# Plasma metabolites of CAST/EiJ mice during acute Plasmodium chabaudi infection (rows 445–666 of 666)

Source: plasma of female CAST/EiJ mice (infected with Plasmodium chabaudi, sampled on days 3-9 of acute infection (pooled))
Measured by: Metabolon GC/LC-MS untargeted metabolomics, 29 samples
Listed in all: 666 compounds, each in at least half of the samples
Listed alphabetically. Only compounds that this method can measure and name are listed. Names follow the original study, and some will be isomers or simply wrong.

N-Acetylglutamine; N-Acetylhistidine; N-Acetylhomocitrulline; N-Acetylisoleucine; N-Acetylisoputreanine (tentative); N-Acetylkynurenine; N-Acetylleucine; N-Acetylmethionine; N-Acetylneuraminic acid; N-Acetylphenylalanine; N-Acetylputrescine; N-Acetylserine; N-Acetyltaurine; N-Acetylthreonine; N-Acetyltryptophan; N-Acetyltyrosine; N-Acetylvaline; N-delta-Acetylornithine; N-Formylanthranilic acid.
N-Formylmethionine; N-Glycolylneuraminic acid; N-Linoleoyltaurine (tentative); N-Methylpipecolic acid; N-Methylproline; N-Monomethylarginine; N-Octanoylglycine; N-Oleoyltaurine; N-Palmitoyltaurine; N-Stearoyltaurine; N1-Acetylspermidine; N1-Methyl-2-pyridone-5-carboxamide; N2,N2-Dimethylguanosine; N2,N5-Diacetylornithine; N2,N6-Diacetyllysine; N4-Acetylcytidine; N6,N6,N6-Trimethyllysine; N6,N6-Dimethyllysine; N6-Acetyllysine.
N6-Carbamoylthreonyladenosine; N6-Methyllysine; N6-Succinyladenosine; Nicotinamide; Nicotinic acid riboside; Nonadecanedioic acid; Nonadecanoic acid; O-Sulfotyrosine; Octadecadienedioic acid (tentative); Octadecanedioic acid; Octadecenedioic acid (tentative); Oleic acid or Vaccenic acid; Oleoyl ethanolamide; Ornithine; Orotic acid; Orotidine; Palmitic acid; Palmitoleic acid; Palmitoyl ethanolamide.
Pantothenic acid; PC 14:0/16:0; PC 14:0/20:4 (tentative); PC 16:0/16:0; PC 16:0/16:1 (tentative); PC 16:0/18:0; PC 16:0/18:1; PC 16:0/18:2; PC 16:0/20:4; PC 16:0/22:6; PC 16:1/18:2 (tentative); PC 16:1/18:3 (tentative); PC 18:0/18:1; PC 18:0/18:2 (tentative); PC 18:0/20:4; PC 18:0/22:6; PC 18:1/18:2 (tentative); PC 18:1/22:6 (tentative); PC 18:2/18:2.
PC 18:2/18:3 (tentative); PC 18:2/20:4 (tentative); PC P-16:0/16:0 (tentative); PC P-16:0/18:1 (tentative); PC P-16:0/18:2 (tentative); PC P-16:0/20:4 (tentative); PE 16:0/16:0 (tentative); PE 16:0/18:1; PE 16:0/18:2; PE 16:0/20:4 (tentative); PE 16:0/22:6 (tentative); PE 18:0/18:1; PE 18:0/18:2 (tentative); PE 18:0/20:4; PE 18:0/22:6 (tentative); PE 18:1/18:2 (tentative); PE 18:1/20:4 (tentative); PE 18:1/22:6 (tentative); PE 18:2/18:2 (tentative).
PE 18:2/20:4 (tentative); PE P-16:0/18:1 (tentative); PE P-16:0/20:4 (tentative); PE P-18:0/18:2 (tentative); PE P-18:0/20:4 (tentative); Pentadecanoic acid; Phenol glucuronide; Phenol sulfate; Phenylacetic acid; Phenylacetylcarnitine; Phenylacetylglycine; Phenylalanine; Phenyllactic acid; Phenylpyruvic acid; Phosphate; Phosphocholine; Phosphoethanolamine; PI 16:0/18:1 (tentative); PI 16:0/18:2.
PI 16:0/20:4 (tentative); PI 18:0/18:2; PI 18:0/20:4; PI 18:1/20:4 (tentative); Picolinic acid; Pimelic acid; Pipecolic acid; Pro-Hyp-Pro; Proline; Pseudouridine; Putrescine; Pyridoxal; Pyridoxamine; Pyroglutamic acid; Pyroglutamine (tentative); Pyruvic acid; Quinic acid; Quinolinic acid; Retinal.
Retinol; Ribitol; Riboflavin; Ribonic acid; Ribulonic acid or Xylulonic acid (tentative); S-Adenosylhomocysteine; S-Methylcysteine; S-Sulfocysteine; Salicylic acid; Salicyluric acid; Sarcosine; Sebacic acid; Serine; Serotonin; SM 18:0;O2/16:0 (tentative); SM 18:0;O2/22:0 (tentative); SM 18:1;O2/16:0;O (tentative); SM 18:1;O2/18:0; SM 18:1;O2/20:2 or SM 18:2;O2/20:1 or SM 16:1;O2/22:2 (tentative).
SM 18:1;O2/22:0 (tentative); SM 18:1;O2/23:0 (tentative); SM 18:1;O2/24:0; SM 18:2;O2/18:1 (tentative); SM 18:2;O2/23:1 (tentative); SM 18:2;O2/24:2 (tentative); SM 32:1;O2 (tentative); SM 32:2;O2 (tentative); SM 33:1;O2 (tentative); SM 34:1;O2; SM 34:2;O2 (tentative); SM 35:1;O2; SM 36:0;O2 (tentative); SM 36:2;O2; SM 37:1;O2 (tentative); SM 38:1;O2 (tentative); SM 38:2;O2 (tentative); SM 39:1;O2 (tentative); SM 39:2;O2 (tentative).
SM 40:2;O2 (tentative); SM 40:3;O2 (tentative); SM 41:2;O2 (tentative); SM 42:2;O2 (tentative); SM 42:3;O2 (tentative); SM 43:1;O2 (tentative); Spermidine; Sphingadienine; Sphinganine; Sphinganine 1-phosphate; Sphingosine; Sphingosine 1-phosphate; Stachydrine; Stearic acid; Stearidonic acid; Stearoyl ethanolamide; Suberic acid; Succinic acid; Sulfate (tentative).
Taurine; Taurocholic acid; Taurohyodeoxycholic acid; Tauromuricholic acid; Tetradecadienedioic acid (tentative); Tetradecanedioic acid; Thiamine; Thioproline; Threonic acid; Threonine; Thymidine; Thymine; Thyroxine; Tiglylcarnitine; Tiglylglycine; trans-2-Hexenoylglycine; trans-4-Hydroxyproline; Trigonelline; Trimethylamine N-oxide.
Tryptophan; Tyrosine; Undecanedioic acid; Uracil; Urea; Uric acid; Uridine; Ursocholic acid; Valerylglycine; Valine; Xanthosine; Xanthurenic acid; Xylose.